## At1g27190, Probable inactive receptor kinase At1g27190, Arabidopsis thaliana

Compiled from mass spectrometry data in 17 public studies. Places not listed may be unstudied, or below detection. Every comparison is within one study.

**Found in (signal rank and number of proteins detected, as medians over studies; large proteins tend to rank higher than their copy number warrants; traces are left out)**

- leaf: no. 1900 of 4300 (1 study)
- embryo: no. 1300 of 1900 (1 study)
- leaf epidermis: no. 2400 of 3700 (1 study)
- leaf epidermis (Arabidopsis thaliana with Fusarium graminearum): no. 2400 of 3600 (1 study)
- shoot: no. 3400 of 6100 (2 studies, 3300 to 3600)
- seedling: no. 3100 of 5000 (4 studies, 2100 to 4200)
- root: no. 3800 of 7100 (4 studies, 2900 to 5100)
- whole plant: no. 5700 of 10000 (1 study)

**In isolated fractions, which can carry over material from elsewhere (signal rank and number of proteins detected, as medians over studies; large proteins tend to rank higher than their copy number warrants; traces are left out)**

- cultured cells, clathrin-coated vesicles: no. 360 of 3400 (1 study)
- root, plasma membrane: no. 860 of 4800 (1 study)

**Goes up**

- seeds of Arabidopsis thaliana accession Col-0 | imbibed (48 h) vs freshly harvested seeds, polysomal fraction | 3.6-fold (n=3)

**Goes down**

- seeds of Arabidopsis thaliana accession Cvi-0 vs seeds of Arabidopsis thaliana accession Col-0 | Cvi-0 vs Col-0, imbibed seeds, polysomal fraction | 1.8-fold (n=3)
- seedlings of Arabidopsis thaliana Col-0 | 150 mM NaCl for 2 days vs untreated, in Col-0 | 2.6-fold (n=3)
- Arabidopsis thaliana plants | nitrogen starvation vs control with nitrogen, in atg5 knockout | 2.7-fold (n=4)
- Arabidopsis thaliana plants | carbon starvation vs control with carbon, in atg8 nine-gene mutant | 3-fold (n=4)

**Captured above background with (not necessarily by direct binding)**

- streptavidin pull-downs from roots of Arabidopsis thaliana seedlings fed biotin | CASP1-TurboID vs cytosolic TurboID | 25-fold (n=3)